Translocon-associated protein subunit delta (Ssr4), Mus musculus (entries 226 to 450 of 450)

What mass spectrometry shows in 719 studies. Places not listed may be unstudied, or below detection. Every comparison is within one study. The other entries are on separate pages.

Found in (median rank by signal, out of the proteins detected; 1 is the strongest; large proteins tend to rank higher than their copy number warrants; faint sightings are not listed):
  cortical astrocytes — no. 1500 of 3900 (2 studies, 730 to 2300)
  testis — no. 1900 of 6200 (6 studies, 1000 to 2000)
  LSK hematopoietic stem and progenitor cells — no. 950 of 1500 (1 study)
  hypothalamus — no. 1900 of 6300 (5 studies, 1600 to 2400)
  mIMCD-3 cells — no. 1700 of 5100 (2 studies, 1700 to 1800)
  2-cell embryo — no. 940 of 1500 (1 study)
  hippocampal slice culture — no. 1000 of 1800 (1 study)
  preMegE bone marrow progenitors — no. 1600 of 4200 (1 study)
  cerebellum — no. 2000 of 6300 (6 studies, 1100 to 2900)
  muscle satellite cells — no. 1300 of 2700 (1 study)
  cardiomyocytes — no. 1900 of 5800 (2 studies, 1500 to 2200)
  head — no. 1900 of 5800 (1 study)
  full-grown oocytes — no. 1500 of 3800 (2 studies, 1200 to 1800)
  neural retina — no. 2000 of 6200 (2 studies, 1200 to 2700)
  lung tumor — no. 1800 of 5000 (2 studies, 1700 to 1800)
  metaphase II oocytes — no. 1000 of 1600 (1 study)
  pancreatic cancer organoids — no. 1800 of 5100 (1 study)
  lung fibroblasts — no. 2100 of 7100 (1 study)
  spermatocytes — no. 2100 of 7000 (1 study)
  cortico-hippocampal neurons — no. 1600 of 3800 (1 study)
  KP-1 cells — no. 1600 of 3600 (1 study)
  soleus muscle — no. 1800 of 4900 (4 studies, 1500 to 3200)
  saliva — no. 1400 of 2700 (1 study)
  heart — no. 1800 of 4600 (19 studies, middle half 1500 to 2200)
  cortical neurons — no. 1900 of 5200 (8 studies, middle half 1000 to 2400)
  lens — no. 1500 of 3100 (2 studies, 1400 to 1500)
  oocytes — no. 1600 of 3600 (4 studies, 760 to 2000)
  kidney abscess (Mus musculus with Staphylococcus aureus) — no. 1200 of 2100 (1 study)
  cortex — no. 1800 of 4200 (3 studies, 1600 to 2200)
  preCFU-E bone marrow progenitors — no. 1800 of 4400 (1 study)
  activated CD4+ T cells — no. 1900 of 4600 (2 studies, 1600 to 2100)
  bone marrow pro/pre-B cells — no. 1800 of 4200 (1 study)
  NSC-34 cells — no. 2200 of 6300 (1 study)
  abscess interface (Mus musculus with Staphylococcus aureus) — no. 1300 of 2200 (1 study)
  splenic CD4+ T cells — no. 1100 of 1700 (1 study)
  muscle — no. 1600 of 3500 (1 study)
  lymph node T cells — no. 2300 of 7000 (1 study)
  mixed forebrain culture — no. 1600 of 3300 (1 study)
  pluripotent stem cells — no. 2400 of 7000 (1 study)
  spleen T cells — no. 1600 of 3300 (1 study)
  kidney tubules — no. 2200 of 6100 (2 studies, 2100 to 2300)
  aortic arch — no. 1300 of 1900 (2 studies, 1100 to 1500)
  retinal progenitor cells — no. 2000 of 4700 (1 study)
  olfactory bulb — no. 2000 of 4800 (2 studies, 1900 to 2200)
  embryo — no. 2100 of 5400 (2 studies, 1400 to 2800)
  KPK cells — no. 1800 of 3700 (1 study)
  rectus femoris muscle — no. 1500 of 2700 (1 study)
  liver endothelial cells — no. 1900 of 4100 (1 study)
  spermatogonia — no. 2600 of 7300 (1 study)
  right ventricle — no. 2100 of 4800 (2 studies, 2000 to 2200)
  renal proximal tubule cells — no. 1400 of 2000 (1 study)
  immortalized bone marrow-derived macrophages — no. 2200 of 5100 (3 studies, 710 to 3400)
  left ventricle — no. 2100 of 4800 (3 studies, 1900 to 2600)
  brain — no. 2400 of 5800 (32 studies, middle half 2100 to 2900)
  left atrium — no. 2300 of 5300 (2 studies, 1800 to 2700)
  B16 cells — no. 2300 of 5600 (1 study)
  peritoneal mast cells — no. 2100 of 4700 (1 study)
  cerebral cortex — no. 2200 of 4800 (12 studies, middle half 1600 to 2700)
  embryonic stem cells — no. 2300 of 5200 (20 studies, middle half 1400 to 2600)
  forebrain — no. 2800 of 7600 (1 study)
  somites — no. 2800 of 7500 (1 study)
  anterior presomitic mesoderm — no. 2800 of 7500 (1 study)
  hippocampus — no. 2300 of 5000 (26 studies, middle half 1700 to 2600)
  diaphragm — no. 2600 of 6100 (1 study)
  heart left ventricle — no. 2000 of 3600 (2 studies, 1400 to 2500)
  corpus callosum — no. 2300 of 5100 (2 studies, 2100 to 2600)
  LLC cells — no. 2500 of 5500 (1 study)
  posterior presomitic mesoderm — no. 2900 of 7400 (1 study)
  B16-F10 cells — no. 2900 of 7400 (1 study)
  J774A.1 cells — no. 2600 of 5900 (1 study)
  muscle-tendon junction — no. 2000 of 3400 (1 study)
  frontal cortex — no. 2600 of 5400 (2 studies, 2200 to 2900)
  Th17 cells — no. 2400 of 4600 (2 studies, 890 to 3800)
  activated splenocytes — no. 2500 of 5000 (1 study)
  ML-1 cells — no. 2900 of 7000 (1 study)
  right atrium — no. 2600 of 5500 (2 studies, 2200 to 3000)
  synovial fluid cells — no. 2000 of 3100 (1 study)
  cortical neurons (Mus musculus with West Nile virus) — no. 2500 of 4800 (1 study)
  round spermatids — no. 2800 of 6100 (2 studies, 2400 to 3200)
  iKras PDAC cells — no. 2600 of 5100 (1 study)
  heart infarct border zone — no. 1900 of 2900 (1 study)
  spinal cord neural stem cells — no. 2600 of 5400 (1 study)
  prefrontal cortex — no. 2900 of 6200 (3 studies, 2500 to 3300)
  striatum — no. 3000 of 6500 (5 studies, 2200 to 4600)
  gastruloids — no. 2700 of 5000 (1 study)
  late 2-cell embryo — no. 2900 of 5200 (2 studies, 2800 to 3000)
  neocortex — no. 2900 of 5100 (1 study)
  spinal cord — no. 2400 of 3500 (3 studies, 1100 to 3100)
  induced regulatory T cells — no. 2500 of 3800 (1 study)
  late 1-cell embryo — no. 3100 of 5200 (2 studies, 2800 to 3300)
  MII oocytes — no. 3100 of 5200 (2 studies, 2700 to 3400)
  BMA3.1A7 cells — no. 3700 of 5500 (1 study)
  nucleus accumbens — no. 3600 of 5400 (1 study)
  lung adenocarcinoma cells — no. 3700 of 5500 (1 study)
  CGR8 cells — no. 3900 of 6000 (1 study)
  mammary xenograft tumor (Homo sapiens with Mus musculus) — no. 4700 of 8100 (1 study)
  thalamus — no. 5200 of 8800 (1 study)

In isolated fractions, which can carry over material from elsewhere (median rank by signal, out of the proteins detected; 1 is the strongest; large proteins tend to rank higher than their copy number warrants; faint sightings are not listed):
  bone marrow, membranes — no. 200 of 8500 (1 study)
  liver, nuclear extract — no. 200 of 6500 (1 study)
  B16-F10 cells, protein aggregates — no. 110 of 1400 (1 study)
  mesothelial cells, membranes — no. 260 of 6000 (1 study)
  C2C12 cells, nucleus — no. 270 of 5800 (1 study)
  J774 macrophages, light membranes — no. 230 of 3100 (1 study)
  pancreas, extracellular matrix-enriched fraction — no. 160 of 1200 (1 study)
  GT1-7 cells, light organelle pellet — no. 270 of 3500 (1 study)
  kidney, nuclear extract — no. 430 of 7200 (1 study)
  adipocytes, extracellular vesicles — no. 240 of 1800 (1 study)
  dental epithelium, nucleus — no. 260 of 2000 (1 study)
  liver, cytoplasm — no. 530 of 6600 (1 study)
  lung, extracellular vesicles — no. 340 of 2600 (1 study)
  bone marrow-derived macrophages, phagosomes — no. 310 of 2100 (1 study)
  tail tendon, soluble fraction — no. 370 of 2600 (1 study)
  RAW264.7 cells, phagosomes — no. 400 of 2800 (1 study)
  GT1-7 cells, mitochondria — no. 460 of 3400 (1 study)
  C2C12 cells, cytoplasm — no. 650 of 6900 (1 study)
  splenic dendritic cells, intracellular compartment — no. 300 of 1500 (1 study)
  hepatic stellate cells, membranes — no. 500 of 3900 (1 study)
  lung, nuclear extract — no. 710 of 7400 (1 study)
  Neuro-2a cells, soluble fraction — no. 290 of 1300 (1 study)
  small intestinal epithelial cells, membranes — no. 680 of 6400 (1 study)
  liver, membranes — no. 500 of 3500 (1 study)
  E0771 LM2 cells, plasma membrane — no. 520 of 3300 (1 study)
  liver, mitochondria — no. 450 of 2300 (4 studies, 260 to 520)
  brain microvessels, microvascular fragments — no. 920 of 9100 (1 study)
  brain, pericentric heterochromatin — no. 530 of 2800 (1 study)
  cortical neuron soma, soma — no. 760 of 5800 (1 study)
  placenta, extracellular vesicles — no. 360 of 1200 (1 study)
  induced regulatory T cells, cell surface — no. 500 of 2400 (1 study)
  neocortex, polysomes — no. 460 of 2000 (1 study)
  brown adipocytes, mitochondria — no. 600 of 3200 (1 study)
  mesothelial cells, cytosol — no. 550 of 2600 (1 study)
  embryonic fibroblasts, membranes — no. 700 of 3700 (1 study)
  brain, extracellular vesicles — no. 710 of 3700 (1 study)
  pancreas, soluble fraction — no. 770 of 4000 (1 study)
  intestinal organoids, mitochondria — no. 650 of 2700 (1 study)
  embryonic stem cells, nucleus — no. 1100 of 6700 (1 study)
  primary hepatocytes, insoluble fraction — no. 610 of 2200 (1 study)
  liver, pericentric heterochromatin — no. 610 of 2100 (1 study)
  prefrontal cortex, synaptic membranes — no. 720 of 3100 (1 study)
  frontal cortex, synaptosomes — no. 830 of 3000 (1 study)
  gonadal white adipocytes, culture medium — no. 1300 of 6900 (1 study)
  hippocampus, synaptosomes — no. 1900 of 8100 (1 study)
  cerebral cortex, synaptosomes — no. 2100 of 8100 (1 study)

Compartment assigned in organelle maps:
  endoplasmic reticulum and golgi apparatus — E14TG2a cells
  endoplasmic reticulum — cortical neurons

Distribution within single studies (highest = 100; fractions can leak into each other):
  left atrium 100, right atrium 83, right ventricle 35, left ventricle 21
  liver 100, kidney 31, brain 21
  intestinal crypt (Paneth cell-enriched) 100, intestinal villus 49, intestinal smooth muscle 9
  lung 100, kidney 58, spleen 54, thymus 21
  blastocyst 100, morula 39, 4-cell embryo 38, 8-cell embryo 38, down to late 1-cell embryo 31
  tendon 100, muscle-tendon junction 21, skeletal muscle 14
  liver 100, kidney 39, brain 26
  stomach 100, liver 82, bone marrow 60, large intestine 60, down to heart 14
  paw skin 100, dorsal root ganglion 84, sciatic nerve 44, dorsal spinal cord 29
  fractions of neural stem cells: nucleus 100, whole 56, cytosol 14
  fractions of 4T1 cells: 2800 g pellet 100, motile vesicles 78, blebbisomes 58, large extracellular vesicles 28, down to small extracellular vesicles 2

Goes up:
  angiotensin II infusion vs saline, in aorta segments of adult male Apoe-/- mice: 2-fold (n=48)
  angiotensin II infusion vs saline, in aorta segments of adult male Ldlr-/- mice: 2.4-fold (n=48)
  high-fat diet vs regular chow diet, 6 months, in aorta of Ldlr-deficient mice: 2.2-fold (n=4)
  TLR9 ligand added vs none, in Rock1 knockout B cells stimulated with anti-IgM and anti-CD40, in splenic CD23+ B cells from mice, purified and stimulated in vitro: 1.3-fold (n=4)
  blastocyst vs full-grown oocyte, in blastocysts from C57BL/6J female x PWK/PhJ male mice, cultured in vitro from 8-cell embryos vs full-grown oocytes of C57BL/6J female mice: 3.7-fold (n=2)
  CD3/CD28 activation for 24 h vs non-stimulated, empty vector, in primary CD4+ T cells from mice transduced with an empty vector: 1.8-fold (n=4)
  CD3/CD28 activation for 48 h vs non-stimulated, empty vector, in primary CD4+ T cells from mice transduced with an empty vector: 2.1-fold (n=4)
  wild-type C. rodentium-attached cells (6 dpi) vs uninfected, in EpCAM+ colonic epithelial cells sorted from distal colon of C57BL/6 mice: 1.4-fold (n=3)
  CRM12 C. rodentium-attached cells (6 dpi) vs uninfected, in EpCAM+ colonic epithelial cells sorted from distal colon of C57BL/6 mice: 1.4-fold (n=3)
  lysolecithin lesion at 7 dpi vs no injection, in corpus callosum of mice: 1.6-fold (n=4)
  CYLD-deficient vs wild-type, day 3 of reprogramming, in mouse embryonic fibroblasts and early iPSC colonies during reprogramming with Yamanaka factors: 1.9-fold (n=3)
  4 weeks high-fat diet then 4 weeks chow vs 8 weeks regular chow, in epididymal visceral white adipose tissue of mice: 1.7-fold (n=5)
  Elp3 knockout vs control, both with 50 nM rapamycin, in mouse EPP2 pancreatic cancer cells with doxycycline-induced Cas9: 1.5-fold (n=5)
  DEN-induced tumor vs saline-treated liver, in mitochondria isolated from liver of adult C3H/HeJ mice: 1.8-fold (n=8)
  DEN-induced tumor vs nontumor tissue of DEN-treated mice, in mitochondria isolated from liver of adult C3H/HeJ mice: 1.8-fold (n=9)
  Apc/Smad4 intestinal cancer cachexia vs wild-type littermates, males, in liver of C57BL/6N-background mice: 1.3-fold (n=2)
  SEKI melanoma xenograft cachexia vs tumour-free controls, females, in liver of BALB/c nude mice: 1.3-fold (n=2)
  p62 T352A knock-in vs p62 wild type, both with hepatocyte Atg7 knockout, in cytoplasmic fraction of livers from 3-month-old C57BL/6 mice: 1.6-fold
  E15.5 vs E14, in neocortex lysate of CD-1 mice: 1.9-fold (n=3)
  valinomycin vs vehicle, in mouse NIH-3T3 fibroblasts: 2.8-fold (n=3)
  24 h 2D culture of primary hepatocytes vs whole liver, in primary hepatocytes isolated from liver of adult male C57BL/6NTac mice and 2D-cultured vs liver of adult male C57BL/6NTac mice: 2.4-fold (n=8)
  Pkp2 conditional knockout vs control, in right ventricle of mice: 1.7-fold (n=5)
  zygotene vs leptotene spermatocytes, in sorted male germ cells from mouse testis: 1.9-fold (n=3)

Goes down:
  XO vs XX wild type, in female 1.8 XX mouse embryonic stem cells: 1.7-fold (n=6)
  liver-specific Lonp1 knockout vs wild type, in liver of mice: 1.5-fold (n=3)
  hepatocyte-specific Atg7 knockout vs control, in cytoplasmic fraction of livers from 3-month-old C57BL/6 mice: 1.8-fold
  lean-mouse adipocyte EVs (ultracentrifugation) vs vehicle, in SILAC heavy-labelled mouse MIN6 insulinoma cells: 1.6-fold (n=4)
  obese-mouse adipocyte EVs (ultracentrifugation) vs vehicle, in SILAC heavy-labelled mouse MIN6 insulinoma cells: 1.6-fold (n=4)
  day 3 vs day 1 after plating, wild-type Erk1, in NIH3T3 mouse fibroblast stable clones expressing human Erk1: 1.5-fold (n=3)
  beta-cell Atg7 knockout vs littermate control, in islets of Langerhans from young adult mice: 1.5-fold (n=3)
  14-week-old vs 4-week-old females, in sciatic nerve of C57BL/6J mice: 1.7-fold (n=3)
  old vs young, in back skin of mice: 1.6-fold (n=4)
  exercise training vs sedentary, in triceps muscle of mice: 1.8-fold (n=5)

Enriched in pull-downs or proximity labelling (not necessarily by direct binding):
  TurboID-expressing cells vs untransduced cells, both with biotin and PBS, in streptavidin pull-downs of biotinylated proteins from BV-2 mouse microglia expressing TurboID alone vs streptavidin pull-downs of biotinylated proteins from untransduced BV-2 mouse microglia: quantified only in TurboID PBS (n=3)
  doxycycline-induced V2 complementation vs no doxycycline, in BiCAP GFP-trap pull-downs of FAM134B1-Venus fragment complexes from C2C12 myotubes: 2.8-fold (n=4)
  CD5-OST pull-down vs wild-type control pull-down, not stimulated, in Strep-Tactin pull-downs from short-term expanded primary CD4+ T cells of mice: 3.8-fold (n=3)
  CD5-OST pull-down vs wild-type control pull-down, anti-CD3 and anti-CD4 stimulation for 300 s, in Strep-Tactin pull-downs from short-term expanded primary CD4+ T cells of mice: 5.2-fold (n=3)
  DBT antibody IP vs IgG IP, wild-type mice, in anti-DBT immunoprecipitates from heart lysates of mice: quantified only in DBT IP WT (n=3)
  hydroxylamine-treated vs no-hydroxylamine control, untreated cells, in acyl-biotin exchange pull-downs from immortalized mouse bone marrow-derived macrophages: 4.2-fold (n=3)
  hydroxylamine-treated vs no-hydroxylamine control, LPS-stimulated cells, in acyl-biotin exchange pull-downs from immortalized mouse bone marrow-derived macrophages: 3.5-fold (n=3)

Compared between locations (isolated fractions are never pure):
  MoVes vs small EVs, in extracellular vesicles from mouse 4T1 breast cancer cells: 35-fold higher (n=3)
  MoVes vs large EVs, in extracellular vesicles from mouse 4T1 breast cancer cells: 2.4-fold higher (n=3)
  brain capillary fraction vs whole brain lysate, in Mus musculus: 3-fold higher (n=4)
  isolated brain endothelial cells vs full brain tissue, in Mus musculus: 3.3-fold higher (n=4)
  secretory progenitors and deep crypt secretory cells vs stem cells, in Mus musculus: 2.1-fold higher (n=3)
  GFP-positive interneurons vs GFP-negative cells, both sham, in Mus musculus: 1.5-fold lower (n=6)
  dorsal spinal cord vs dorsal root ganglia, in Mus musculus: 2.7-fold lower (n=6)
  crypt region (Paneth cell-enriched) vs villi, in laser-capture microdissected regions of mouse small intestine: 2-fold higher (n=3)
  crypt region (Paneth cell-enriched) vs smooth muscle, in laser-capture microdissected regions of mouse small intestine: 11-fold higher (n=3)
  kidney vs brain, in Mus musculus: 1.4-fold higher (n=2)
  kidney vs brain, in Mus musculus: 1.5-fold higher (n=2)
  kidney vs liver, ZT4, in Mus musculus nuclear extract: 2.5-fold lower (n=3)
  kidney vs liver, ZT7, in Mus musculus nuclear extract: 5.6-fold lower (n=3)
  kidney vs liver, ZT10, in Mus musculus nuclear extract: 4.3-fold lower (n=3)
  left atrium vs left ventricle, in heart tissue of mice: 4.6-fold higher (n=3)
  Lgr5-high cells vs Lgr5-low cells, in Mus musculus: 1.5-fold lower (n=12)
  liver vs brain, in Mus musculus: 4.7-fold higher (n=2)
  liver vs brain, in Mus musculus: 3.8-fold higher (n=2)
  lung vs liver, ZT7, in Mus musculus nuclear extract: 4.8-fold lower (n=3)
  lung vs liver, ZT10, in Mus musculus nuclear extract: 3.5-fold lower (n=3)
  nucleus vs whole cell input, in mouse neural stem cells: 1.6-fold higher (n=4)
  nucleus vs cytosol, in mouse neural stem cells: 6.3-fold higher (n=4)
  pDC vs cDC2, in Mus musculus: 1.6-fold higher (n=4)
  TIS vs parental cell lysate, in Mus musculus T-cell blasts: 3.3-fold lower (n=3)
  exosomes vs parental cell lysate, in Mus musculus T-cell blasts: 19-fold lower (n=3)
  TIS vs parental cell lysate, in Mus musculus T-cell blasts: 23-fold lower (n=3)
  tendon vs central muscle, in soleus muscle of mice, dissected into parts: 6.2-fold higher (n=4)
  tendon vs muscle-tendon junction, in soleus muscle of mice, dissected into parts: 4.3-fold higher (n=4)
  thymus vs spleen, in Mus musculus: 2.9-fold lower (n=3)